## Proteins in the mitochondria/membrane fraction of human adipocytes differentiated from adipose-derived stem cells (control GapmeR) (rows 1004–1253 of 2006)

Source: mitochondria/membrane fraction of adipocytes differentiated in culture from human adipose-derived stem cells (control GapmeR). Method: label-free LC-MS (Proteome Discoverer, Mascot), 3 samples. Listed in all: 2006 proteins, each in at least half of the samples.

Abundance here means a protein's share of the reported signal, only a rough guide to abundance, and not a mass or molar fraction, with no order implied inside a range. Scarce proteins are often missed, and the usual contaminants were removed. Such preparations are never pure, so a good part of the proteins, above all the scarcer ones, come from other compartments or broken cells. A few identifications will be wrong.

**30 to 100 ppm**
- ABCF1 – ATP-binding cassette sub-family F member 1: known location: cytoplasm and nucleus
- ABHD12 – Lysophosphatidylserine lipase ABHD12: known location: endoplasmic reticulum
- ABHD15 – Protein ABHD15: known location: secreted
- ACBD3 – Golgi resident protein GCP60: known location: Golgi and mitochondrion
- ADH5 – Alcohol dehydrogenase class-3: known location: cytoplasm
- ADPGK – ADP-dependent glucokinase: known location: secreted
- AGPAT3 – 1-acyl-sn-glycerol-3-phosphate acyltransferase gamma: known location: endoplasmic reticulum and nucleus
- AHCY – Adenosylhomocysteinase: known location: cytoplasm and melanosome
- AKAP5 – A-kinase anchor protein 5: known location: postsynaptic recycling endosome membrane and cell projection
- AKR1C2 – Aldo-keto reductase family 1 member C2: known location: cytoplasm and cytosol
- ALG5 – Dolichyl-phosphate beta-glucosyltransferase: known location: endoplasmic reticulum
- AP2A2 – AP-2 complex subunit alpha-2: known location: cell membrane and membrane
- AP2S1 – AP-2 complex subunit sigma: known location: cell membrane and membrane
- APP – Amyloid-beta precursor protein: known location: cell membrane and membrane
- ARG1 – Arginase-1: known location: cytoplasm and cytoplasmic granule
- ARMCX1 – Armadillo repeat-containing X-linked protein 1: known location: mitochondrion
- ARMCX2 – Armadillo repeat-containing X-linked protein 2: known location: mitochondrion
- ATP2B1 – Plasma membrane calcium-transporting ATPase 1: known location: cell membrane and basolateral cell membrane
- ATP5F1D – ATP synthase F(1) complex subunit delta, mitochondrial: known location: mitochondrion
- ATP5PD – ATP synthase peripheral stalk subunit d, mitochondrial: known location: mitochondrion
- ATP6V1B2 – V-type proton ATPase subunit B, brain isoform: known location: apical cell membrane and melanosome
- C2CD2 – C2 domain-containing protein 2: known location: membrane
- CAPN2 – Calpain-2 catalytic subunit: known location: cytoplasm and cell membrane
- CAPZA1 – F-actin-capping protein subunit alpha-1: known location: cytoplasm and cytoskeleton
- CAPZB – F-actin-capping protein subunit beta: known location: cytoplasm and cytoskeleton
- CAST – Calpastatin
- CCT3 – T-complex protein 1 subunit gamma: known location: cytoplasm
- CCT5 – T-complex protein 1 subunit epsilon: known location: cytoplasm and cytoskeleton
- CD109 – CD109 antigen: known location: cell membrane
- CD276 – CD276 antigen: known location: membrane
- CDIPT – CDP-diacylglycerol--inositol 3-phosphatidyltransferase: known location: endoplasmic reticulum and cell membrane
- CHI3L2 – Chitinase-3-like protein 2: known location: secreted
- CHMP6 – Charged multivesicular body protein 6: known location: endomembrane system and endosome membrane
- CKAP5 – Cytoskeleton-associated protein 5: known location: cytoplasm and cytoskeleton
- CLPB – Mitochondrial disaggregase: known location: mitochondrion
- CPOX – Oxygen-dependent coproporphyrinogen-III oxidase, mitochondrial: known location: mitochondrion
- CPQ – Carboxypeptidase Q: known location: endoplasmic reticulum and Golgi
- CPS1 – Carbamoyl-phosphate synthase [ammonia], mitochondrial: known location: mitochondrion and nucleus
- CRELD1 – Protein disulfide isomerase CRELD1: known location: membrane
- DARS2 – Aspartate--tRNA ligase, mitochondrial: known location: mitochondrion
- DDR2 – Discoidin domain-containing receptor 2: known location: cell membrane
- DDX21 – Nucleolar RNA helicase 2: known location: nucleus and nucleolus
- DOLK – Dolichol kinase: known location: endoplasmic reticulum
- DPAGT1 – UDP-N-acetylglucosamine--dolichyl-phosphate N-acetylglucosaminephosphotransferase: known location: endoplasmic reticulum
- DPP7 – Dipeptidyl peptidase 2: known location: lysosome and cytoplasmic vesicle
- DPY19L1 – Protein C-mannosyl-transferase DPY19L1: known location: endoplasmic reticulum
- ECPAS – Proteasome adapter and scaffold protein ECM29: known location: endoplasmic reticulum and endosome
- ELAPOR2 – Endosome/lysosome-associated apoptosis and autophagy regulator family member 2: known location: cell membrane
- ELMOD2 – ELMO domain-containing protein 2
- ELOVL6 – Very long chain fatty acid elongase 6: known location: endoplasmic reticulum
- EMD – Emerin: known location: nucleus
- ERLIN1 – Erlin-1: known location: endoplasmic reticulum
- F11R – Junctional adhesion molecule A: known location: cell junction and tight junction
- FAM162A – Protein FAM162A: known location: mitochondrion
- FAR2 – Fatty acyl-CoA reductase 2: known location: peroxisome
- FASTKD5 – FAST kinase domain-containing protein 5, mitochondrial: known location: mitochondrion
- FYCO1 – FYVE and coiled-coil domain-containing protein 1: known location: cytoplasmic vesicle and autophagosome
- GGCX – Vitamin K-dependent gamma-carboxylase: known location: endoplasmic reticulum
- GLS – Glutaminase kidney isoform, mitochondrial: known location: mitochondrion and cytoplasm
- GNAI3 – Guanine nucleotide-binding protein G(i) subunit alpha-3: known location: cytoplasm and cell membrane
- GOLGA5 – Golgin subfamily A member 5: known location: Golgi
- GOLIM4 – Golgi integral membrane protein 4: known location: Golgi and endosome membrane
- GOLM2 – Protein GOLM2: known location: membrane
- GPX8 – Probable glutathione peroxidase 8: known location: membrane
- GSN – Gelsolin: known location: cytoplasm and cytoskeleton
- HGSNAT – Heparan-alpha-glucosaminide N-acetyltransferase: known location: lysosome
- HIBADH – 3-hydroxyisobutyrate dehydrogenase, mitochondrial: known location: mitochondrion
- HNRNPH3 – Heterogeneous nuclear ribonucleoprotein H3: known location: nucleus
- HUWE1 – E3 ubiquitin-protein ligase HUWE1: known location: cytoplasm and nucleus
- IDH3G – Isocitrate dehydrogenase [NAD] subunit gamma, mitochondrial: known location: mitochondrion
- INPP5K – Inositol polyphosphate 5-phosphatase K: known location: endoplasmic reticulum and cytoplasm
- ITPRID2 – Protein ITPRID2: known location: cytoplasm
- KHSRP – Far upstream element-binding protein 2: known location: nucleus and cytoplasm
- LAIR1 – Leukocyte-associated immunoglobulin-like receptor 1: known location: cell membrane
- LARP1 – La-related protein 1: known location: cytoplasm and cytoplasmic granule
- LARS1 – Leucine--tRNA ligase, cytoplasmic: known location: cytoplasm
- LETMD1 – LETM1 domain-containing protein 1: known location: mitochondrion and nucleus
- LYZ – Lysozyme C: known location: secreted
- MAN2A1 – Alpha-mannosidase 2: known location: Golgi
- MARCKSL1 – MARCKS-related protein: known location: cytoplasm and cytoskeleton
- MCU – Calcium uniporter protein, mitochondrial: known location: mitochondrion
- MFSD10 – Major facilitator superfamily domain-containing protein 10: known location: nucleus and cell membrane
- MPZL1 – Myelin protein zero-like protein 1: known location: membrane
- MRPL38 – Large ribosomal subunit protein mL38: known location: mitochondrion
- MRPL45 – Large ribosomal subunit protein mL45: known location: mitochondrion
- MT-ND4 – NADH-ubiquinone oxidoreductase chain 4: known location: mitochondrion
- MTARC2 – Mitochondrial amidoxime reducing component 2: known location: mitochondrion and peroxisome
- MYO1D – Unconventional myosin-Id: known location: cytoplasm and perikaryon
- NADK2 – NAD kinase 2, mitochondrial: known location: mitochondrion
- NDUFB4 – NADH dehydrogenase [ubiquinone] 1 beta subcomplex subunit 4: known location: mitochondrion
- NDUFB7 – NADH dehydrogenase [ubiquinone] 1 beta subcomplex subunit 7: known location: mitochondrion
- NDUFB8 – NADH dehydrogenase [ubiquinone] 1 beta subcomplex subunit 8, mitochondrial: known location: mitochondrion
- NDUFC2 – NADH dehydrogenase [ubiquinone] 1 subunit C2: known location: mitochondrion
- NIBAN1 – Protein Niban 1: known location: cytoplasm and membrane
- NPC2 – NPC intracellular cholesterol transporter 2: known location: secreted and endoplasmic reticulum
- NUCB1 – Nucleobindin-1: known location: Golgi and cytoplasm
- PALM – Paralemmin-1: known location: cell membrane and cell projection
- PARL – Presenilin-associated rhomboid-like protein, mitochondrial: known location: mitochondrion and nucleus
- PEX1 – Peroxisomal ATPase PEX1: known location: cytoplasm and cytosol
- PEX11B – Peroxisomal membrane protein 11B: known location: peroxisome
- PEX16 – Peroxisomal membrane protein PEX16: known location: peroxisome
- PGAM1 – Phosphoglycerate mutase 1
- PLTP – Phospholipid transfer protein: known location: secreted and nucleus
- POGLUT3 – Protein O-glucosyltransferase 3: known location: endoplasmic reticulum
- PPIF – Peptidyl-prolyl cis-trans isomerase F, mitochondrial: known location: mitochondrion
- PSMD11 – 26S proteasome non-ATPase regulatory subunit 11: known location: nucleus and cytoplasm
- PSMD3 – 26S proteasome non-ATPase regulatory subunit 3
- PTGES2 – Prostaglandin E synthase 2: known location: Golgi and cytoplasm
- PTRH2 – Peptidyl-tRNA hydrolase 2, mitochondrial: known location: mitochondrion
- RAB12 – Ras-related protein Rab-12: known location: recycling endosome membrane and lysosome
- RAB13 – Ras-related protein Rab-13: known location: cell membrane and cytoplasmic vesicle membrane
- RAB1B – Ras-related protein Rab-1B: known location: cytoplasm and membrane
- RAB21 – Ras-related protein Rab-21: known location: endoplasmic reticulum and Golgi
- RAB35 – Ras-related protein Rab-35: known location: cell membrane and membrane
- RANBP2 – E3 SUMO-protein ligase RanBP2: known location: nucleus and nuclear pore complex
- RETREG1 – Reticulophagy regulator 1: known location: Golgi and endoplasmic reticulum
- RFT1 – Man(5)GlcNAc(2)-PP-dolichol translocation protein RFT1: known location: endoplasmic reticulum
- RHOG – Rho-related GTP-binding protein RhoG: known location: cell membrane
- RPL24 – Large ribosomal subunit protein eL24: known location: cytoplasm
- RPL36 – Large ribosomal subunit protein eL36: known location: cytoplasm and cytosol
- RPL9 – Large ribosomal subunit protein uL6: known location: cytoplasm
- RPS20 – Small ribosomal subunit protein uS10: known location: cytoplasm
- RPS7 – Small ribosomal subunit protein eS7: known location: cytoplasm and cytoskeleton
- RRAS – Ras-related protein R-Ras: known location: cell membrane
- SCAMP1 – Secretory carrier-associated membrane protein 1: known location: Golgi and recycling endosome membrane
- SCFD1 – Sec1 family domain-containing protein 1: known location: cytoplasm and endoplasmic reticulum
- SEC24C – Protein transport protein Sec24C: known location: cytoplasmic vesicle and copii-coated vesicle membrane
- SEPTIN2 – Septin-2: known location: cytoplasm and cytoskeleton
- SERPINF1 – Pigment epithelium-derived factor: known location: secreted and melanosome
- SF3B3 – Splicing factor 3B subunit 3: known location: nucleus
- SGPL1 – Sphingosine-1-phosphate lyase 1: known location: endoplasmic reticulum
- SH3GLB1 – Endophilin-B1: known location: cytoplasm and Golgi
- SLC12A2 – Solute carrier family 12 member 2: known location: basolateral cell membrane
- SLC17A5 – Sialin: known location: basolateral cell membrane and cytoplasmic vesicle
- SLC25A16 – Solute carrier family 25 member 16: known location: mitochondrion
- SLC25A51 – Mitochondrial nicotinamide adenine dinucleotide transporter SLC25A51: known location: mitochondrion
- SLC2A5 – Solute carrier family 2, facilitated glucose transporter member 5: known location: apical cell membrane and cell membrane
- SNTB2 – Beta-2-syntrophin: known location: membrane and cytoplasmic vesicle
- SPCS1 – Signal peptidase complex subunit 1: known location: endoplasmic reticulum
- SPNS1 – Protein spinster homolog 1: known location: lysosome and mitochondrion
- SQLE – Squalene monooxygenase: known location: microsome membrane and endoplasmic reticulum
- SQSTM1 – Sequestosome-1: known location: cytoplasmic vesicle and autophagosome
- SRC – Proto-oncogene tyrosine-protein kinase Src: known location: cell membrane and mitochondrion
- SRSF1 – Serine/arginine-rich splicing factor 1: known location: cytoplasm and nucleus
- THEM6 – Protein THEM6: known location: secreted
- THRAP3 – Thyroid hormone receptor-associated protein 3: known location: nucleus and nucleoplasm
- TM9SF1 – Transmembrane 9 superfamily member 1: known location: lysosome and cytoplasmic vesicle
- TMEM11 – Transmembrane protein 11, mitochondrial: known location: mitochondrion
- TMEM126A – Transmembrane protein 126A: known location: mitochondrion
- TMEM192 – Transmembrane protein 192: known location: lysosome and late endosome
- TMEM205 – Transmembrane protein 205: known location: membrane
- TMF1 – TATA element modulatory factor: known location: cytoplasm and nucleus
- TMTC3 – Protein O-mannosyl-transferase TMTC3: known location: membrane and endoplasmic reticulum
- TOR1AIP2 – Torsin-1A-interacting protein 2: known location: endoplasmic reticulum and nucleus
- TRMT10C – tRNA methyltransferase 10 homolog C: known location: mitochondrion
- TUBA4A – Tubulin alpha-4A chain: known location: cytoplasm and cytoskeleton
- TXNRD2 – Thioredoxin reductase 2, mitochondrial: known location: mitochondrion
- U2AF2 – Splicing factor U2AF 65 kDa subunit: known location: nucleus
- UBXN4 – UBX domain-containing protein 4: known location: endoplasmic reticulum and nucleus
- UPF1 – Regulator of nonsense transcripts 1: known location: cytoplasm and p-body
- USP9X – Ubiquitin carboxyl-terminal hydrolase 9X: known location: cytoplasm and cytosol
- VSIG8 – V-set and immunoglobulin domain-containing protein 8: known location: membrane
- XPNPEP3 – Xaa-Pro aminopeptidase 3: known location: mitochondrion and cytoplasm
- YKT6 – Synaptobrevin homolog YKT6: known location: cytoplasm and cytosol
- ZFR – Zinc finger RNA-binding protein: known location: nucleus and cytoplasm

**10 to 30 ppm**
- AARS1 – Alanine--tRNA ligase, cytoplasmic: known location: cytoplasm and nucleus
- ABCC1 – Multidrug resistance-associated protein 1: known location: cell membrane and basolateral cell membrane
- ABHD16A – Phosphatidylserine lipase ABHD16A: known location: membrane
- ACO1 – Cytoplasmic aconitate hydratase: known location: cytoplasm and cytosol
- ACOX2 – Peroxisomal acyl-coenzyme A oxidase 2: known location: peroxisome
- ACSF3 – Malonate--CoA ligase ACSF3, mitochondrial: known location: mitochondrion
- ACY1 – Aminoacylase-1: known location: cytoplasm
- AGPAT1 – 1-acyl-sn-glycerol-3-phosphate acyltransferase alpha: known location: endoplasmic reticulum
- ALG1 – Chitobiosyldiphosphodolichol beta-mannosyltransferase: known location: endoplasmic reticulum
- ALG3 – Dol-P-Man:Man(5)GlcNAc(2)-PP-Dol alpha-1,3-mannosyltransferase: known location: endoplasmic reticulum
- ANK2 – Ankyrin-2: known location: cytoplasm and cytoskeleton
- AOC2 – Amine oxidase [copper-containing] 2: known location: cell membrane and cytoplasm
- AP3M1 – AP-3 complex subunit mu-1: known location: Golgi and cytoplasmic vesicle membrane
- ARHGAP1 – Rho GTPase-activating protein 1: known location: cytoplasm
- ARL1 – ADP-ribosylation factor-like protein 1: known location: Golgi and membrane
- ARMCX3 – Armadillo repeat-containing X-linked protein 3: known location: mitochondrion and cytoplasm
- ATP6AP1 – V-type proton ATPase subunit S1: known location: endoplasmic reticulum and cytoplasmic vesicle
- BAG6 – Large proline-rich protein BAG6: known location: cytoplasm and cytosol
- BPHL – Serine hydrolase BPHL: known location: mitochondrion
- CCT7 – T-complex protein 1 subunit eta: known location: cytoplasm
- CDC42BPB – Serine/threonine-protein kinase MRCK beta: known location: cytoplasm and cell membrane
- CLCN3 – H(+)/Cl(-) exchange transporter 3: known location: early endosome membrane and late endosome membrane
- CLPTM1L – Lipid scramblase CLPTM1L: known location: endoplasmic reticulum
- CORO1B – Coronin-1B: known location: cytoplasm and cytoskeleton
- CPT1A – Carnitine O-palmitoyltransferase 1, liver isoform: known location: mitochondrion
- CTNND1 – Catenin delta-1: known location: cell junction and adherens junction
- CYB5B – Cytochrome b5 type B: known location: mitochondrion
- DCN – Decorin: known location: secreted and extracellular space
- DGLUCY – D-glutamate cyclase, mitochondrial: known location: mitochondrion
- DSG4 – Desmoglein-4: known location: cell membrane and cell junction
- ECI1 – Enoyl-CoA delta isomerase 1, mitochondrial: known location: mitochondrion
- ECI2 – Enoyl-CoA delta isomerase 2: known location: mitochondrion and peroxisome
- ERBIN – Erbin: known location: cell junction and hemidesmosome
- ETF1 – Eukaryotic peptide chain release factor subunit 1: known location: cytoplasm
- FAH – Fumarylacetoacetase
- FHL1 – Four and a half LIM domains protein 1: known location: cytoplasm and nucleus
- FNDC3B – Fibronectin type III domain-containing protein 3B: known location: membrane
- GNA11 – Guanine nucleotide-binding protein subunit alpha-11: known location: cell membrane and cytoplasm
- GRHPR – Glyoxylate reductase/hydroxypyruvate reductase
- GRPEL1 – GrpE protein homolog 1, mitochondrial: known location: mitochondrion
- HEPHL1 – Ferroxidase HEPHL1: known location: membrane
- HGS – Hepatocyte growth factor-regulated tyrosine kinase substrate: known location: cytoplasm and early endosome membrane
- IDH3B – Isocitrate dehydrogenase [NAD] subunit beta, mitochondrial: known location: mitochondrion
- IPO7 – Importin-7: known location: cytoplasm and nucleus
- LARS2 – Leucine--tRNA ligase, mitochondrial: known location: mitochondrion
- LMF1 – Lipase maturation factor 1: known location: endoplasmic reticulum
- MACO1 – Macoilin: known location: nucleus and cell projection
- MCOLN1 – Mucolipin-1: known location: late endosome membrane and lysosome
- MFSD1 – Lysosomal dipeptide transporter MFSD1: known location: lysosome
- MRPS18B – Small ribosomal subunit protein mS40: known location: mitochondrion
- MTFP1 – Mitochondrial fission process protein 1: known location: mitochondrion
- NOP2 – 28S rRNA (cytosine(4447)-C(5))-methyltransferase: known location: nucleus and nucleolus
- NQO1 – NAD(P)H dehydrogenase [quinone] 1: known location: cytoplasm and cytosol
- PABPN1 – Polyadenylate-binding protein 2: known location: nucleus and cytoplasm
- PHLDB2 – Pleckstrin homology-like domain family B member 2: known location: cytoplasm and cell cortex
- POLDIP2 – Polymerase delta-interacting protein 2: known location: mitochondrion and nucleus
- PPL – Periplakin: known location: cell junction and desmosome
- PRDX5 – Peroxiredoxin-5, mitochondrial: known location: mitochondrion and cytoplasm
- PREP – Prolyl endopeptidase: known location: cytoplasm
- PSMA6 – Proteasome subunit alpha type-6: known location: cytoplasm and nucleus
- PSMB1 – Proteasome subunit beta type-1: known location: cytoplasm and nucleus
- PTDSS2 – Phosphatidylserine synthase 2: known location: endoplasmic reticulum
- PTPRA – Receptor-type tyrosine-protein phosphatase alpha: known location: cell membrane and cell junction
- RAB11FIP5 – Rab11 family-interacting protein 5: known location: cytoplasm and recycling endosome membrane
- RAB5A – Ras-related protein Rab-5A: known location: cell membrane and early endosome membrane
- RALB – Ras-related protein Ral-B: known location: cell membrane and midbody
- RBM14 – RNA-binding protein 14: known location: nucleus and nucleolus
- RDH14 – Retinol dehydrogenase 14
- RPL30 – Large ribosomal subunit protein eL30: known location: cytoplasm
- RPL31 – Large ribosomal subunit protein eL31: known location: cytoplasm
- RPS13 – Small ribosomal subunit protein uS15: known location: cytoplasm and nucleus
- SIL1 – Nucleotide exchange factor SIL1: known location: endoplasmic reticulum
- SNRNP200 – U5 small nuclear ribonucleoprotein 200 kDa helicase: known location: nucleus
- SNX2 – Sorting nexin-2: known location: early endosome membrane and cell projection
- SRSF7 – Serine/arginine-rich splicing factor 7: known location: nucleus and cytoplasm
- STRAP – Serine-threonine kinase receptor-associated protein: known location: cytoplasm and nucleus
- SVIL – Supervillin: known location: cell membrane and cytoplasm
- TAOK3 – Serine/threonine-protein kinase TAO3: known location: cytoplasm and cell membrane
- TRHDE – Thyrotropin-releasing hormone-degrading ectoenzyme: known location: membrane
- TUBA1A – Tubulin alpha-1A chain: known location: cytoplasm and cytoskeleton
- UQCR10 – Cytochrome b-c1 complex subunit 9: known location: mitochondrion
- VPS13C – Intermembrane lipid transfer protein VPS13C: known location: mitochondrion and lipid droplet
- XRCC5 – X-ray repair cross-complementing protein 5: known location: nucleus and nucleolus
- YWHAB – 14-3-3 protein beta/alpha: known location: cytoplasm and melanosome
- ZW10 – Centromere/kinetochore protein zw10 homolog: known location: cytoplasm and endoplasmic reticulum